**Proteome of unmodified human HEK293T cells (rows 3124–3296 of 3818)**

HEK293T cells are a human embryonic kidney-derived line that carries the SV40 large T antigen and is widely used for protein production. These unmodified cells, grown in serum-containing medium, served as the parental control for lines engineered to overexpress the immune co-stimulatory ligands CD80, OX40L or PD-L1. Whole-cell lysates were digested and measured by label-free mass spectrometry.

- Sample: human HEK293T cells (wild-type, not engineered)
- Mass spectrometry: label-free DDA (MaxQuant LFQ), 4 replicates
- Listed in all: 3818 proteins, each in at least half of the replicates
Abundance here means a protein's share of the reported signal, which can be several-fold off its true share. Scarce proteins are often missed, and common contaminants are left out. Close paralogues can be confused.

3124. Histone RNA hairpin-binding protein (SLBP) [Q14493]: 12 ppm
3125. ER membrane protein complex subunit 5 (MMGT1) [Q8N4V1]: 12 ppm, detected in 2 of 4
3126. Iron-sulfur clusters transporter ABCB7, mitochondrial (ABCB7) [O75027]: 12 ppm
3127. DNA-directed RNA polymerase II subunit RPB9 (POLR2I) [P36954]: 12 ppm
3128. Golgin subfamily A member 3 (GOLGA3) [Q08378]: 12 ppm
3129. Cytokine receptor-like factor 3 (CRLF3) [Q8IUI8]: 12 ppm, detected in 3 of 4
3130. PH-interacting protein (PHIP) [Q8WWQ0]: 12 ppm
3131. Ribosome quality control complex subunit NEMF (NEMF) [O60524]: 12 ppm
3132. Malonyl-CoA-acyl carrier protein transacylase, mitochondrial (MCAT) [Q8IVS2]: 12 ppm
3133. Guanine nucleotide-binding protein subunit alpha-13 (GNA13) [Q14344]: 12 ppm
3134. ADP-ribose pyrophosphatase, mitochondrial (NUDT9) [Q9BW91]: 12 ppm
3135. Dual specificity mitogen-activated protein kinase kinase 3 (MAP2K3) [P46734]: 12 ppm, detected in 3 of 4
3136. DNA-directed RNA polymerases I, II, and III subunit RPABC5 (POLR2L) [P62875]: 12 ppm, detected in 2 of 4
3137. UPF0449 protein C19orf25 (C19orf25) [Q9UFG5]: 12 ppm
3138. Serine/threonine-protein kinase RIO1 (RIOK1) [Q9BRS2]: 12 ppm
3139. NADH dehydrogenase [ubiquinone] 1 beta subcomplex subunit 8, mitochondrial (NDUFB8) [O95169]: 12 ppm
3140. Ceramide synthase 2 (CERS2) [Q96G23]: 12 ppm
3141. Unconventional prefoldin RPB5 interactor 1 (URI1) [O94763]: 12 ppm, detected in 3 of 4
3142. Protein SCAF11 (SCAF11) [Q99590]: 12 ppm
3143. Transcription initiation factor TFIID subunit 9B (TAF9B/TAF9) [Q9HBM6]: 12 ppm, detected in 3 of 4
3144. Polypyrimidine tract-binding protein 3 (PTBP3) [O95758]: 12 ppm, detected in 3 of 4
3145. ADP-ribosylation factor-like protein 6-interacting protein 4 (ARL6IP4) [Q66PJ3]: 12 ppm
3146. Pericentrin (PCNT) [O95613]: 12 ppm, detected in 3 of 4
3147. Microtubule nucleation factor SSNA1 (SSNA1) [O43805]: 12 ppm
3148. N-acetyl-D-glucosamine kinase (NAGK) [Q9UJ70]: 12 ppm, detected in 3 of 4
3149. ATP-dependent RNA helicase DDX51 (DDX51) [Q8N8A6]: 12 ppm
3150. N(6)-adenosine-methyltransferase non-catalytic subunit METTL14 (METTL14) [Q9HCE5]: 12 ppm, detected in 3 of 4
3151. Tetratricopeptide repeat protein 38 (TTC38) [Q5R3I4]: 12 ppm, detected in 3 of 4
3152. Propionyl-CoA carboxylase beta chain, mitochondrial (PCCB) [P05166]: 12 ppm, detected in 3 of 4
3153. Ras-related protein Rap-2c (RAP2C) [Q9Y3L5]: 12 ppm
3154. Forkhead box protein K2 (FOXK2) [Q01167]: 12 ppm
3155. Sequestosome-1 (SQSTM1) [Q13501]: 12 ppm
3156. GPI-anchor transamidase component PIGT (PIGT) [Q969N2]: 12 ppm
3157. Charged multivesicular body protein 6 (CHMP6) [Q96FZ7]: 12 ppm
3158. TATA-binding protein-associated factor 172 (BTAF1) [O14981]: 12 ppm, detected in 3 of 4
3159. BolA-like protein 1 (BOLA1) [Q9Y3E2]: 12 ppm, detected in 3 of 4
3160. Ubiquitin carboxyl-terminal hydrolase 28 (USP28) [Q96RU2]: 12 ppm
3161. Biorientation of chromosomes in cell division protein 1 (BOD1) [Q96IK1]: 12 ppm, detected in 3 of 4
3162. Tetratricopeptide repeat protein 5 (TTC5) [Q8N0Z6]: 12 ppm
3163. tRNA-splicing endonuclease subunit Sen34 (TSEN34) [Q9BSV6]: 12 ppm, detected in 3 of 4
3164. 40S ribosomal protein S15a (H3BN98): 12 ppm, detected in 2 of 4
3165. Protein MON2 homolog (MON2) [Q7Z3U7]: 12 ppm
3166. Autophagy-related protein 9A (ATG9A) [Q7Z3C6]: 12 ppm
3167. Integrator complex subunit 3 (INTS3) [Q68E01]: 12 ppm
3168. Sperm-associated antigen 7 (SPAG7) [O75391]: 12 ppm
3169. SH3 and PX domain-containing protein 2B (SH3PXD2B) [A1X283]: 12 ppm
3170. Histone-lysine N-methyltransferase SETD7 (SETD7) [Q8WTS6]: 12 ppm
3171. Tyrosyl-DNA phosphodiesterase 2 (TDP2) [O95551]: 12 ppm
3172. Golgin subfamily A member 5 (GOLGA5) [Q8TBA6]: 12 ppm, detected in 3 of 4
3173. Branched-chain-amino-acid aminotransferase, mitochondrial (BCAT2) [O15382]: 12 ppm
3174. SLIT-ROBO Rho GTPase-activating protein 2 (SRGAP2/SRGAP2B) [O75044]: 12 ppm
3175. Zinc finger protein 629 (ZNF629) [Q9UEG4]: 12 ppm
3176. Telomeric repeat-binding factor 2 (TERF2) [Q15554]: 12 ppm, detected in 3 of 4
3177. Secernin-3 (SCRN3) [Q0VDG4]: 11 ppm
3178. Putative divalent cation/proton antiporter TMEM165 (TMEM165) [Q9HC07]: 11 ppm
3179. Delta-1-pyrroline-5-carboxylate dehydrogenase, mitochondrial (ALDH4A1) [P30038]: 11 ppm
3180. Serine/threonine-protein kinase 24 (STK24) [Q9Y6E0]: 11 ppm
3181. E3 ubiquitin-protein ligase RNF213 (RNF213) [Q63HN8]: 11 ppm, detected in 3 of 4
3182. Mitochondrial import receptor subunit TOM20 homolog (TOMM20) [Q15388]: 11 ppm, detected in 2 of 4
3183. Peptide-N(4)-(N-acetyl-beta-glucosaminyl)asparagine amidase (NGLY1) [Q96IV0]: 11 ppm
3184. Protein Wiz (WIZ) [O95785]: 11 ppm
3185. Uncharacterized protein KIAA1143 (KIAA1143) [Q96AT1]: 11 ppm, detected in 3 of 4
3186. Mediator of RNA polymerase II transcription subunit 15 (MED15) [Q96RN5]: 11 ppm
3187. Ethylmalonyl-CoA decarboxylase (ECHDC1) [Q9NTX5]: 11 ppm, detected in 3 of 4
3188. Evolutionarily conserved signaling intermediate in Toll pathway, mitochondrial (ECSIT) [Q9BQ95]: 11 ppm, detected in 3 of 4
3189. Alpha-parvin (PARVA) [Q9NVD7]: 11 ppm, detected in 3 of 4
3190. Rho guanine nucleotide exchange factor 1 (ARHGEF1) [Q92888]: 11 ppm
3191. Condensin-2 complex subunit H2 (NCAPH2) [Q6IBW4]: 11 ppm, detected in 3 of 4
3192. U4/U6.U5 small nuclear ribonucleoprotein 27 kDa protein (SNRNP27) [Q8WVK2]: 11 ppm
3193. Dehydrogenase/reductase SDR family member 7B (DHRS7B) [Q6IAN0]: 11 ppm, detected in 3 of 4
3194. MORC family CW-type zinc finger protein 3 (MORC3) [Q14149]: 11 ppm
3195. Charged multivesicular body protein 2a (CHMP2A) [O43633]: 11 ppm
3196. Dimethyladenosine transferase 1, mitochondrial (TFB1M) [Q8WVM0]: 11 ppm
3197. Mitogen-activated protein kinase kinase kinase kinase 5 (MAP4K5) [Q9Y4K4]: 11 ppm
3198. OCIA domain-containing protein 1 (OCIAD1) [Q9NX40]: 11 ppm, detected in 2 of 4
3199. E3 ubiquitin-protein ligase RAD18 (RAD18) [Q9NS91]: 11 ppm
3200. Negative elongation factor C/D (NELFCD) [Q8IXH7]: 11 ppm, detected in 2 of 4
3201. Lysine-specific demethylase 5C (KDM5C) [P41229]: 11 ppm
3202. Armadillo repeat-containing X-linked protein 3 (ARMCX3) [Q9UH62]: 11 ppm
3203. Amyloid beta precursor like protein 2 (APLP2) [Q06481]: 11 ppm
3204. Nischarin (NISCH) [Q9Y2I1]: 11 ppm, detected in 3 of 4
3205. Protein DPCD (DPCD) [Q9BVM2]: 11 ppm
3206. Palladin (PALLD) [Q8WX93]: 11 ppm
3207. Neudesin (NENF) [Q9UMX5]: 11 ppm, detected in 2 of 4
3208. Exocyst complex component 6 (EXOC6) [Q8TAG9]: 11 ppm
3209. Galactose mutarotase (GALM) [Q96C23]: 11 ppm, detected in 2 of 4
3210. Centriole and centriolar satellite protein OFD1 (OFD1) [O75665]: 11 ppm, detected in 2 of 4
3211. Ribosome-recycling factor, mitochondrial (MRRF) [Q96E11]: 11 ppm
3212. Dystonin (DST) [Q03001]: 11 ppm
3213. FAST kinase domain-containing protein 2, mitochondrial (FASTKD2) [Q9NYY8]: 11 ppm
3214. U3 small nucleolar RNA-associated protein 25 homolog (UTP25) [Q68CQ4]: 11 ppm
3215. Polyamine-modulated factor 1 (PMF1) [Q6P1K2]: 11 ppm
3216. Dynein light chain Tctex-type 1 (DYNLT1) [P63172]: 11 ppm, detected in 2 of 4
3217. Protein SSXT (SS18) [Q15532]: 11 ppm
3218. Chromobox protein homolog 2 (CBX2) [Q14781]: 11 ppm
3219. Ceroid-lipofuscinosis neuronal protein 6 (CLN6) [Q9NWW5]: 11 ppm, detected in 3 of 4
3220. RING finger protein 214 (RNF214) [Q8ND24]: 11 ppm
3221. Chloride channel CLIC-like protein 1 (CLCC1) [Q96S66]: 11 ppm
3222. Phosphatase and actin regulator 4 (PHACTR4) [Q8IZ21]: 11 ppm
3223. Protein FAM107B (FAM107B) [Q9H098]: 11 ppm, detected in 3 of 4
3224. Vacuolar protein sorting-associated protein 26B (VPS26B) [Q4G0F5]: 11 ppm, detected in 3 of 4
3225. Ubiquitin-like modifier-activating enzyme ATG7 (ATG7) [O95352]: 11 ppm
3226. Nectin-2 (NECTIN2) [Q92692]: 11 ppm, detected in 3 of 4
3227. Phosphatidylinositol 4-kinase beta (PI4KB) [Q9UBF8]: 11 ppm
3228. p21-activated protein kinase-interacting protein 1 (PAK1IP1) [Q9NWT1]: 11 ppm
3229. Solute carrier family 35 member F6 (SLC35F6) [Q8N357]: 11 ppm
3230. RNA N(6)-adenosine-methyltransferase METTL16 (METTL16) [Q86W50]: 11 ppm
3231. Eukaryotic translation initiation factor 2D (EIF2D) [P41214]: 11 ppm
3232. Terminal uridylyltransferase 4 (TUT4) [Q5TAX3]: 11 ppm
3233. ATPase family AAA domain-containing protein 2 (ATAD2) [Q6PL18]: 11 ppm
3234. Death domain-associated protein 6 (DAXX) [Q9UER7]: 11 ppm
3235. Probable helicase with zinc finger domain (HELZ) [P42694]: 11 ppm
3236. Ras GTPase-activating-like protein IQGAP3 (IQGAP3) [Q86VI3]: 11 ppm
3237. Inner centromere protein (INCENP) [Q9NQS7]: 11 ppm
3238. Vacuolar protein sorting-associated protein 51 homolog (VPS51) [Q9UID3]: 11 ppm
3239. Endoribonuclease LACTB2 (LACTB2) [Q53H82]: 10 ppm
3240. Septin-10 (SEPTIN10) [Q9P0V9]: 10 ppm, detected in 3 of 4
3241. WD repeat-containing protein 70 (WDR70) [Q9NW82]: 10 ppm, detected in 3 of 4
3242. 5'-AMP-activated protein kinase catalytic subunit alpha-1 (PRKAA1) [Q13131]: 10 ppm
3243. Mitochondrial amidoxime reducing component 2 (MTARC2) [Q969Z3]: 10 ppm
3244. Zinc-regulated GTPase metalloprotein activator 1B (ZNG1B/ZNG1A) [Q8IUF1]: 10 ppm
3245. DNA/RNA-binding protein KIN17 (KIN) [O60870]: 10 ppm
3246. Mitochondrial inner membrane protein OXA1L (OXA1L) [Q15070]: 10 ppm, detected in 3 of 4
3247. Mitochondrial intermediate peptidase (MIPEP) [Q99797]: 10 ppm, detected in 3 of 4
3248. High mobility group protein 20A (HMG20A) [Q9NP66]: 10 ppm
3249. Cytoplasmic dynein 2 light intermediate chain 1 (DYNC2LI1) [Q8TCX1]: 10 ppm, detected in 3 of 4
3250. Occludin (OCLN) [Q16625]: 10 ppm
3251. Phosphatidate cytidylyltransferase, mitochondrial (TAMM41) [Q96BW9]: 10 ppm, detected in 3 of 4
3252. WD repeat-containing protein 46 (WDR46) [O15213]: 10 ppm
3253. Acetyl-coenzyme A synthetase 2-like, mitochondrial (ACSS1) [Q9NUB1]: 10 ppm, detected in 3 of 4
3254. Transcription factor Sp1 (SP1) [P08047]: 10 ppm
3255. Homeobox protein Hox-B9 (HOXB9) [P17482]: 10 ppm, detected in 3 of 4
3256. YTH domain-containing family protein 1 (YTHDF1) [Q9BYJ9]: 10 ppm, detected in 3 of 4
3257. 5-formyltetrahydrofolate cyclo-ligase (MTHFS) [P49914]: 10 ppm, detected in 3 of 4
3258. Protein PML (PML) [P29590]: 10 ppm
3259. ER membrane protein complex subunit 4 (EMC4) [Q5J8M3]: 10 ppm, detected in 3 of 4
3260. Glypican-4 (GPC4) [O75487]: 10 ppm, detected in 3 of 4
3261. 55 kDa erythrocyte membrane protein (MPP1) [Q00013]: 10 ppm, detected in 3 of 4
3262. SPRY domain-containing protein 4 (SPRYD4) [Q8WW59]: 10 ppm, detected in 2 of 4
3263. SRSF protein kinase 2 (SRPK2) [P78362]: 10 ppm, detected in 3 of 4
3264. ADP-ribosylation factor-binding protein GGA2 (GGA2) [Q9UJY4]: 10 ppm
3265. H/ACA ribonucleoprotein complex non-core subunit NAF1 (NAF1) [Q96HR8]: 10 ppm
3266. MRG/MORF4L-binding protein (MRGBP) [Q9NV56]: 10 ppm
3267. Leucine zipper protein 1 (LUZP1) [Q86V48]: 10 ppm
3268. GA-binding protein alpha chain (GABPA) [Q06546]: 10 ppm
3269. G protein-regulated inducer of neurite outgrowth 1 (GPRIN1) [Q7Z2K8]: 10 ppm
3270. Ran guanine nucleotide release factor (RANGRF) [Q9HD47]: 10 ppm, detected in 2 of 4
3271. COMM domain-containing protein 9 (COMMD9) [Q9P000]: 10 ppm, detected in 2 of 4
3272. RAC-alpha serine/threonine-protein kinase (AKT1) [P31749]: 10 ppm
3273. eEF1A lysine and N-terminal methyltransferase (METTL13) [Q8N6R0]: 10 ppm
3274. PHD finger protein 10 (PHF10) [Q8WUB8]: 10 ppm
3275. Centromere protein F (CENPF) [P49454]: 10 ppm
3276. LIM and senescent cell antigen-like-containing domain protein 1 (LIMS1) [P48059]: 10 ppm, detected in 2 of 4
3277. Anaphase-promoting complex subunit 1 (ANAPC1) [Q9H1A4]: 10 ppm
3278. DnaJ homolog subfamily C member 13 (DNAJC13) [O75165]: 10 ppm
3279. Anaphase-promoting complex subunit CDC26 (CDC26) [Q8NHZ8]: 10 ppm, detected in 3 of 4
3280. Eukaryotic translation initiation factor 4E transporter (EIF4ENIF1) [Q9NRA8]: 10 ppm, detected in 3 of 4
3281. Non-structural maintenance of chromosomes element 3 homolog (NSMCE3) [Q96MG7]: 10 ppm
3282. NAD-dependent protein deacylase sirtuin-5, mitochondrial (SIRT5) [Q9NXA8]: 9.9 ppm
3283. D-aminoacyl-tRNA deacylase 1 (DTD1) [Q8TEA8]: 9.9 ppm, detected in 2 of 4
3284. Ubiquitin conjugation factor E4 B (UBE4B) [O95155]: 9.9 ppm, detected in 3 of 4
3285. Nucleoside diphosphate kinase, mitochondrial (NME4) [O00746]: 9.9 ppm
3286. Germinal-center associated nuclear protein (MCM3AP) [O60318]: 9.9 ppm
3287. Putative RNA polymerase II subunit B1 CTD phosphatase RPAP2 (RPAP2) [Q8IXW5]: 9.9 ppm
3288. Something about silencing protein 10 (UTP3) [Q9NQZ2]: 9.9 ppm
3289. TATA element modulatory factor (TMF1) [P82094]: 9.9 ppm
3290. Lysine-specific demethylase 3A (KDM3A) [Q9Y4C1]: 9.8 ppm
3291. Ensconsin (MAP7) [Q14244]: 9.8 ppm
3292. E3 SUMO-protein ligase NSE2 (NSMCE2) [Q96MF7]: 9.8 ppm
3293. Kinesin-like protein KIF21A (KIF21A) [Q7Z4S6]: 9.8 ppm
3294. ADP-ribosylation factor-binding protein GGA1 (GGA1) [Q9UJY5]: 9.7 ppm
3295. AT-rich interactive domain-containing protein 2 (ARID2) [Q68CP9]: 9.7 ppm
3296. RING finger protein unkempt homolog (UNK) [Q9C0B0]: 9.7 ppm